PP_4177 – Pirin family protein, Pseudomonas putida [Q88FC1]

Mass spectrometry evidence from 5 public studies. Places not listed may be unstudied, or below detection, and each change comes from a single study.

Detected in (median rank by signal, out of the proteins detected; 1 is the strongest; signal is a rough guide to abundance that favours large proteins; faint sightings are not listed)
cultured cells | no. 1700 of 2600 (3 studies, 1400 to 2100)

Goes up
CRISPRi PP_0368+PP_0751+PP_0813 vs control strain, in Pseudomonas putida KT2440 CRISPRi strains engineered for isoprenol production: 2.8× (n=3)
CRISPRi PP_0812+PP_0813+PP_0814 vs control strain, in Pseudomonas putida KT2440 CRISPRi strains engineered for isoprenol production: 2.2× (n=3)

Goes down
24 h vs 8 h in tubes, in Pseudomonas putida KT2440 engineered strain 2595: quantified only in tube 8 h (n=3)
48 h vs 8 h in tubes, in Pseudomonas putida KT2440 engineered strain 2595: quantified only in tube 8 h (n=3)